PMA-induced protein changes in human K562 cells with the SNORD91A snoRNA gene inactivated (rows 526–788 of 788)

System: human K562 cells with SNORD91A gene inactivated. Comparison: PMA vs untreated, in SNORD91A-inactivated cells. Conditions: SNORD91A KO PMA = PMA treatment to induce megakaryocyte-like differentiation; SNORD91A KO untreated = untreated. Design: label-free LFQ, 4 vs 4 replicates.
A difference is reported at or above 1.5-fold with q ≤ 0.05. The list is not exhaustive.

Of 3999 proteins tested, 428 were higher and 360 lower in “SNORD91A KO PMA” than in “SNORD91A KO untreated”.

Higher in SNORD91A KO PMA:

| Symbol | Protein name | Fold change |
| --- | --- | --- |
| CTSD | Cathepsin D | 1.7x |
| APOOL | MICOS complex subunit MIC27 | 1.7x |
| P4HA2 | Prolyl 4-hydroxylase subunit alpha-2 | 1.7x |
| TXN2 | Thioredoxin, mitochondrial | 1.7x |
| GALM | Galactose mutarotase | 1.7x |
| HSDL1 | Inactive hydroxysteroid dehydrogenase-like protein 1 | 1.7x |
| MCCC1 | Methylcrotonoyl-CoA carboxylase subunit alpha, mitochondrial | 1.7x |
| GOLGA5 | Golgin subfamily A member 5 | 1.7x |
| TRPV2 | Transient receptor potential cation channel subfamily V member 2 | 1.7x |
| ETFB | Electron transfer flavoprotein subunit beta | 1.7x |
| WBP2 | WW domain-binding protein 2 | 1.7x |
| SLC25A12 | Electrogenic aspartate/glutamate antiporter SLC25A12, mitochondrial | 1.7x |
| ALDH5A1 | Succinate-semialdehyde dehydrogenase, mitochondrial | 1.7x |
| ARL8B | ADP-ribosylation factor-like protein 8B | 1.7x |
| VPS16 | Vacuolar protein sorting-associated protein 16 homolog | 1.7x |
| PYGB | Glycogen phosphorylase, brain form | 1.7x |
| SDHB | Succinate dehydrogenase [ubiquinone] iron-sulfur subunit, mitochondrial | 1.7x |
| SLC25A21 | Mitochondrial 2-oxodicarboxylate carrier | 1.7x |
| NDUFA9 | NADH dehydrogenase [ubiquinone] 1 alpha subcomplex subunit 9, mitochondrial | 1.7x |
| AIFM1 | Apoptosis-inducing factor 1, mitochondrial | 1.7x |
| SLC25A4 | ADP/ATP translocase 1 | 1.7x |
| EML2 | Echinoderm microtubule-associated protein-like 2 | 1.7x |
| FASTKD5 | FAST kinase domain-containing protein 5, mitochondrial | 1.7x |
| TMEM164 | Transmembrane protein 164 | 1.7x |
| B3GAT3 | Galactosylgalactosylxylosylprotein 3-beta-glucuronosyltransferase 3 | 1.7x |
| CD63 | CD63 antigen | 1.7x |
| AGK | Acylglycerol kinase, mitochondrial | 1.7x |
| ACADM | Medium-chain specific acyl-CoA dehydrogenase, mitochondrial | 1.7x |
| ARGLU1 | Arginine and glutamate-rich protein 1 | 1.7x |
| CSRP1 | Cysteine and glycine-rich protein 1 | 1.7x |
| FLOT1 | Flotillin-1 | 1.7x |
| RBMX | RNA-binding motif protein, X chromosome | 1.7x |
| NDUFV1 | NADH dehydrogenase [ubiquinone] flavoprotein 1, mitochondrial | 1.7x |
| VPS39 | Vam6/Vps39-like protein | 1.7x |
| FMNL1 | Formin-like protein 1 | 1.7x |
| NIBAN1 | Protein Niban 1 | 1.7x |
| TNIK | TRAF2 and NCK-interacting protein kinase | 1.7x |
| RENBP | N-acylglucosamine 2-epimerase | 1.7x |
| EEA1 | Early endosome antigen 1 | 1.7x |
| TRIM25 | E3 ubiquitin/ISG15 ligase TRIM25 | 1.7x |
| SLC16A1 | Monocarboxylate transporter 1 | 1.7x |
| SLC25A22 | Mitochondrial glutamate carrier 1 | 1.6x |
| YIPF6 | Protein YIPF6 | 1.6x |
| NNT | NAD(P) transhydrogenase, mitochondrial | 1.6x |
| NARF | Nuclear prelamin A recognition factor | 1.6x |
| CAPN2 | Calpain-2 catalytic subunit | 1.6x |
| AFG3L2 | Mitochondrial inner membrane m-AAA protease component AFG3L2 | 1.6x |
| UBXN7 | UBX domain-containing protein 7 | 1.6x |
| EFHD2 | EF-hand domain-containing protein D2 | 1.6x |
| STX4 | Syntaxin-4 | 1.6x |
| KIF2A | Kinesin-like protein KIF2A | 1.6x |
| NDUFB3 | NADH dehydrogenase [ubiquinone] 1 beta subcomplex subunit 3 | 1.6x |
| PRCP | Lysosomal Pro-X carboxypeptidase | 1.6x |
| NAGK | N-acetyl-D-glucosamine kinase | 1.6x |
| RAB5B | Ras-related protein Rab-5B | 1.6x |
| CALU | Calumenin | 1.6x |
| NDUFA10 | NADH dehydrogenase [ubiquinone] 1 alpha subcomplex subunit 10, mitochondrial | 1.6x |
| VASP | Vasodilator-stimulated phosphoprotein | 1.6x |
| PDHA1 | Pyruvate dehydrogenase E1 component subunit alpha, somatic form, mitochondrial | 1.6x |
| TRIM38 | E3 ubiquitin-protein ligase TRIM38 | 1.6x |
| NDUFAF7 | Protein arginine methyltransferase NDUFAF7, mitochondrial | 1.6x |
| DLD | Dihydrolipoyl dehydrogenase, mitochondrial | 1.6x |
| MAVS | Mitochondrial antiviral-signaling protein | 1.6x |
| HMGA1 | High mobility group protein HMG-I/HMG-Y | 1.6x |
| PDLIM4 | PDZ and LIM domain protein 4 | 1.6x |
| NDUFS1 | NADH-ubiquinone oxidoreductase 75 kDa subunit, mitochondrial | 1.6x |
| TOP1 | DNA topoisomerase 1 | 1.6x |
| BCL2L13 | Bcl-2-like protein 13 | 1.6x |
| MT-ND1 | NADH-ubiquinone oxidoreductase chain 1 | 1.6x |
| CCNY | Cyclin-Y | 1.6x |
| NDUFA12 | NADH dehydrogenase [ubiquinone] 1 alpha subcomplex subunit 12 | 1.6x |
| ABCB7 | Iron-sulfur clusters transporter ABCB7, mitochondrial | 1.6x |
| NDUFS7 | NADH dehydrogenase [ubiquinone] iron-sulfur protein 7, mitochondrial | 1.6x |
| FTL | Ferritin light chain | 1.6x |
| FASTKD1 | FAST kinase domain-containing protein 1, mitochondrial | 1.6x |
| MYO19 | Unconventional myosin-XIX | 1.6x |
| LMNB1 | Lamin-B1 | 1.6x |
| WDR26 | WD repeat-containing protein 26 | 1.6x |
| CLCN7 | H(+)/Cl(-) exchange transporter 7 | 1.6x |
| ARHGAP18 | Rho GTPase-activating protein 18 | 1.6x |
| MTFR1L | Mitochondrial fission regulator 1-like | 1.6x |
| SAMD4B | Protein Smaug homolog 2 | 1.6x |
| IDH3G | Isocitrate dehydrogenase [NAD] subunit gamma, mitochondrial | 1.6x |
| RBM12B | RNA-binding protein 12B | 1.6x |
| SRSF4 | Serine/arginine-rich splicing factor 4 | 1.6x |
| PACSIN2 | Protein kinase C and casein kinase substrate in neurons protein 2 | 1.6x |
| LETM1 | Mitochondrial proton/calcium exchanger protein | 1.6x |
| MBOAT2 | Membrane-bound glycerophospholipid O-acyltransferase 2 | 1.6x |
| CYC1 | Cytochrome c1, heme protein, mitochondrial | 1.6x |
| ACSS2 | Acetyl-coenzyme A synthetase, cytoplasmic | 1.6x |
| ANO6 | Anoctamin-6 | 1.6x |
| HSPA5 | Endoplasmic reticulum chaperone BiP | 1.6x |
| ZYX | Zyxin | 1.6x |
| GPATCH8 | G patch domain-containing protein 8 | 1.6x |
| SPRY4 | Protein sprouty homolog 4 | 1.6x |
| GALE | UDP-glucose 4-epimerase | 1.6x |
| NPC1 | NPC intracellular cholesterol transporter 1 | 1.6x |
| ATP5PB | ATP synthase peripheral stalk subunit b, mitochondrial | 1.6x |
| FH | Fumarate hydratase, mitochondrial | 1.6x |
| SUCLG1 | Succinate--CoA ligase [ADP/GDP-forming] subunit alpha, mitochondrial | 1.6x |
| ALDH4A1 | Delta-1-pyrroline-5-carboxylate dehydrogenase, mitochondrial | 1.6x |
| RPRD1B | Regulation of nuclear pre-mRNA domain-containing protein 1B | 1.6x |
| CMAS | N-acylneuraminate cytidylyltransferase | 1.6x |
| ZNF672 | Zinc finger protein 672 | 1.6x |
| ACOT13 | Acyl-coenzyme A thioesterase 13 | 1.6x |
| HEXA | Beta-hexosaminidase subunit alpha | 1.6x |
| CYB5R1 | NADH-cytochrome b5 reductase 1 | 1.6x |
| WDR1 | WD repeat-containing protein 1 | 1.6x |
| HEXIM1 | Protein HEXIM1 | 1.6x |
| TPST2 | Protein-tyrosine sulfotransferase 2 | 1.6x |
| SLC25A3 | Solute carrier family 25 member 3 | 1.6x |
| SUN2 | SUN domain-containing protein 2 | 1.6x |
| NDUFS5 | NADH dehydrogenase [ubiquinone] iron-sulfur protein 5 | 1.6x |
| CBL | E3 ubiquitin-protein ligase CBL | 1.6x |
| TOR1AIP1 | Torsin-1A-interacting protein 1 | 1.6x |
| LMAN1 | Protein ERGIC-53 | 1.6x |
| ABCC4 | ATP-binding cassette sub-family C member 4 | 1.6x |
| VAMP8 | Vesicle-associated membrane protein 8 | 1.6x |
| SLC25A25 | Mitochondrial adenyl nucleotide antiporter SLC25A25 | 1.6x |
| CELF2 | CUGBP Elav-like family member 2 | 1.6x |
| RBM25 | RNA-binding protein 25 | 1.6x |
| PYCR1 | Pyrroline-5-carboxylate reductase 1, mitochondrial | 1.6x |
| PDCD4 | Programmed cell death protein 4 | 1.6x |
| TMBIM6 | Bax inhibitor 1 | 1.6x |
| ARPC3 | Actin-related protein 2/3 complex subunit 3 | 1.6x |
| SFXN1 | Sideroflexin-1 | 1.6x |
| EXOC3L2 | Exocyst complex component 3-like protein 2 | 1.6x |
| DNASE2 | Deoxyribonuclease-2-alpha | 1.6x |
| SLC25A1 | Tricarboxylate transport protein, mitochondrial | 1.6x |
| SPRYD4 | SPRY domain-containing protein 4 | 1.6x |
| KDM5B | Lysine-specific demethylase 5B | 1.5x |
| ECHS1 | Enoyl-CoA hydratase, mitochondrial | 1.5x |
| ABHD16A | Phosphatidylserine lipase ABHD16A | 1.5x |
| COLGALT2 | Procollagen galactosyltransferase 2 | 1.5x |
| NDUFS6 | NADH dehydrogenase [ubiquinone] iron-sulfur protein 6, mitochondrial | 1.5x |
| YIPF5 | Protein YIPF5 | 1.5x |
| MOGS | Mannosyl-oligosaccharide glucosidase | 1.5x |
| PCK2 | Phosphoenolpyruvate carboxykinase [GTP], mitochondrial | 1.5x |
| DAB2 | Disabled homolog 2 | 1.5x |
| NDUFA7 | NADH dehydrogenase [ubiquinone] 1 alpha subcomplex subunit 7 | 1.5x |
| SOD2 | Superoxide dismutase [Mn], mitochondrial | 1.5x |
| AMPD3 | AMP deaminase 3 | 1.5x |
| CLCN3 | H(+)/Cl(-) exchange transporter 3 | 1.5x |
| COQ9 | Ubiquinone biosynthesis protein COQ9, mitochondrial | 1.5x |
| SLC12A4 | Solute carrier family 12 member 4 | 1.5x |
| HDGFL3 | Hepatoma-derived growth factor-related protein 3 | 1.5x |
| MAGEB2 | Melanoma-associated antigen B2 | 1.5x |
| ETFDH | Electron transfer flavoprotein-ubiquinone oxidoreductase, mitochondrial | 1.5x |
| SH3GLB1 | Endophilin-B1 | 1.5x |
| NIPSNAP2 | Protein NipSnap homolog 2 | 1.5x |
| VDAC3 | Non-selective voltage-gated ion channel VDAC3 | 1.5x |
| CHCHD4 | Mitochondrial intermembrane space import and assembly protein 40 | 1.5x |
| TMED4 | Transmembrane emp24 domain-containing protein 4 | 1.5x |
| RPS27L | Ribosomal protein eS27-like | 1.5x |
| PTPN12 | Tyrosine-protein phosphatase non-receptor type 12 | 1.5x |
| KRI1 | Protein KRI1 homolog | 1.5x |
| ZNF687 | Zinc finger protein 687 | 1.5x |
| CDC42 | Cell division control protein 42 homolog | 1.5x |
| ACSL4 | Long-chain-fatty-acid--CoA ligase 4 | 1.5x |
| DARS2 | Aspartate--tRNA ligase, mitochondrial | 1.5x |
| TERF2 | Telomeric repeat-binding factor 2 | 1.5x |
| PDHX | Pyruvate dehydrogenase protein X component, mitochondrial | 1.5x |
| TKFC | Triokinase/FMN cyclase | 1.5x |

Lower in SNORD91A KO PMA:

| Symbol | Description | Fold change |
| --- | --- | --- |
| RPL37A | Large ribosomal subunit protein eL43 | 1.6x |
| OTUD6B | Deubiquitinase OTUD6B | 1.6x |
| TTC27 | Tetratricopeptide repeat protein 27 | 1.6x |
| EIF3M | Eukaryotic translation initiation factor 3 subunit M | 1.6x |
| DPH1 | 2-(3-amino-3-carboxypropyl)histidine synthase subunit 1 | 1.6x |
| RPS12 | Small ribosomal subunit protein eS12 | 1.6x |
| MRTO4 | mRNA turnover protein 4 homolog | 1.6x |
| SAR1B | Small COPII coat GTPase SAR1B | 1.6x |
| ADSL | Adenylosuccinate lyase | 1.6x |
| UBE2G1 | Ubiquitin-conjugating enzyme E2 G1 | 1.6x |
| RNF114 | E3 ubiquitin-protein ligase RNF114 | 1.6x |
| AFG2B | ATPase family gene 2 protein homolog B | 1.6x |
| HSPE1-MOB4 | 10 kDa heat shock protein, mitochondrial | 1.6x |
| EYA3 | Protein phosphatase EYA3 | 1.6x |
| DNAAF5 | Dynein axonemal assembly factor 5 | 1.6x |
| TBCE | Tubulin-specific chaperone E | 1.6x |
| TBCB | Tubulin-folding cofactor B | 1.6x |
| DDX10 | Probable ATP-dependent RNA helicase DDX10 | 1.6x |
| POLA1 | DNA polymerase alpha catalytic subunit | 1.6x |
| PAIP1 | Polyadenylate-binding protein-interacting protein 1 | 1.6x |
| LRRC40 | Leucine-rich repeat-containing protein 40 | 1.6x |
| GGA2 | ADP-ribosylation factor-binding protein GGA2 | 1.6x |
| DDX47 | Probable ATP-dependent RNA helicase DDX47 | 1.6x |
| SRM | Spermidine synthase | 1.6x |
| FRG1 | Protein FRG1 | 1.6x |
| ANAPC1 | Anaphase-promoting complex subunit 1 | 1.6x |
| EIF3E | Eukaryotic translation initiation factor 3 subunit E | 1.6x |
| EIF2D | Eukaryotic translation initiation factor 2D | 1.6x |
| DDX49 | Probable ATP-dependent RNA helicase DDX49 | 1.6x |
| CUL4A | Cullin-4A | 1.6x |
| DNAJA1 | DnaJ homolog subfamily A member 1 | 1.6x |
| EIF5 | Eukaryotic translation initiation factor 5 | 1.6x |
| CLNS1A | Methylosome subunit pICln | 1.6x |
| ATG3 | Ubiquitin-like-conjugating enzyme ATG3 | 1.6x |
| NOSIP | Nitric oxide synthase-interacting protein | 1.6x |
| PFDN2 | Prefoldin subunit 2 | 1.6x |
| DDX31 | ATP-dependent DNA helicase DDX31 | 1.6x |
| KPNA3 | Importin subunit alpha-4 | 1.6x |
| RPS21 | Small ribosomal subunit protein eS21 | 1.6x |
| CLASP2 | CLIP-associating protein 2 | 1.6x |
| METTL13 | eEF1A lysine and N-terminal methyltransferase | 1.6x |
| EPS15L1 | Epidermal growth factor receptor substrate 15-like 1 | 1.6x |
| PWP2 | Periodic tryptophan protein 2 homolog | 1.6x |
| ELOA | Elongin-A | 1.6x |
| NLE1 | Notchless protein homolog 1 | 1.5x |
| UBE2D3 | Ubiquitin-conjugating enzyme E2 D3 | 1.5x |
| UBL4A | Ubiquitin-like protein 4A | 1.5x |
| OAT | Ornithine aminotransferase, mitochondrial | 1.5x |
| ABCF3 | ATP-binding cassette sub-family F member 3 | 1.5x |
| RPS7 | Small ribosomal subunit protein eS7 | 1.5x |
| TUBGCP4 | Gamma-tubulin complex component 4 | 1.5x |
| FKBP4 | Peptidyl-prolyl cis-trans isomerase FKBP4 | 1.5x |
| VRK2 | Serine/threonine-protein kinase VRK2 | 1.5x |
| PPAN | Suppressor of SWI4 1 homolog | 1.5x |
| AUP1 | Lipid droplet-regulating VLDL assembly factor AUP1 | 1.5x |
| PSMG4 | Proteasome assembly chaperone 4 | 1.5x |
| SHTN1 | Shootin-1 | 1.5x |
| GTPBP4 | GTP-binding protein 4 | 1.5x |
| AAAS | Aladin | 1.5x |
| EIF4A1 | Eukaryotic initiation factor 4A-I | 1.5x |
| RPL9 | Large ribosomal subunit protein uL6 | 1.5x |
| WDR4 | tRNA (guanine-N(7)-)-methyltransferase non-catalytic subunit WDR4 | 1.5x |
| YTHDC2 | 3'-5' RNA helicase YTHDC2 | 1.5x |
| NDC1 | Nucleoporin NDC1 | 1.5x |
| EEF1B2 | Elongation factor 1-beta | 1.5x |
| GNL2 | Nucleolar GTP-binding protein 2 | 1.5x |
| RPL23 | Large ribosomal subunit protein uL14 | 1.5x |
| FASTKD2 | FAST kinase domain-containing protein 2, mitochondrial | 1.5x |
| HSP90AB2P | Putative heat shock protein HSP 90-beta 2 | 1.5x |
| CAVIN2 | Caveolae-associated protein 2 | 1.5x |
| EIF3D | Eukaryotic translation initiation factor 3 subunit D | 1.5x |
| NAP1L1 | Nucleosome assembly protein 1-like 1 | 1.5x |
| RPAP1 | RNA polymerase II-associated protein 1 | 1.5x |
| PAGE1 | P antigen family member 1 | 1.5x |
| METTL2B | tRNA N(3)-cytidine methyltransferase METTL2B | 1.5x |
| POLR1C | DNA-directed RNA polymerases I and III subunit RPAC1 | 1.5x |
| SGTA | Small glutamine-rich tetratricopeptide repeat-containing protein alpha | 1.5x |
| ANAPC4 | Anaphase-promoting complex subunit 4 | 1.5x |
| PHACTR4 | Phosphatase and actin regulator 4 | 1.5x |
| PPP2R5D | Serine/threonine-protein phosphatase 2A 56 kDa regulatory subunit delta isoform | 1.5x |
| POLR1B | DNA-directed RNA polymerase I subunit RPA2 | 1.5x |
| ASCC3 | Activating signal cointegrator 1 complex subunit 3 | 1.5x |
| RPL22 | Large ribosomal subunit protein eL22 | 1.5x |
| IMPDH2 | Inosine-5'-monophosphate dehydrogenase 2 | 1.5x |
| UTP14A | U3 small nucleolar RNA-associated protein 14 homolog A | 1.5x |
| GMDS | GDP-mannose 4,6 dehydratase | 1.5x |
| SCFD2 | Sec1 family domain-containing protein 2 | 1.5x |
| CCT8 | T-complex protein 1 subunit theta | 1.5x |
| PABPC1 | Polyadenylate-binding protein 1 | 1.5x |
| NTMT1 | N-terminal Xaa-Pro-Lys N-methyltransferase 1 | 1.5x |
| RINT1 | RAD50-interacting protein 1 | 1.5x |
| POLR1A | DNA-directed RNA polymerase I subunit RPA1 | 1.5x |
| ATL2 | Atlastin-2 | 1.5x |
| ANKHD1 | Ankyrin repeat and KH domain-containing protein 1 | 1.5x |
| POLR2E | DNA-directed RNA polymerases I, II, and III subunit RPABC1 | 1.5x |
| RANBP1 | Ran-specific GTPase-activating protein | 1.5x |
| HSPBP1 | Hsp70-binding protein 1 | 1.5x |
| MAP1LC3B/MAP1LC3B2/MAP1LC3A | Microtubule-associated protein 1 light chain 3 beta | 1.5x |
| RPL10A | Large ribosomal subunit protein uL1 | 1.5x |
| XPO5 | Exportin-5 | 1.5x |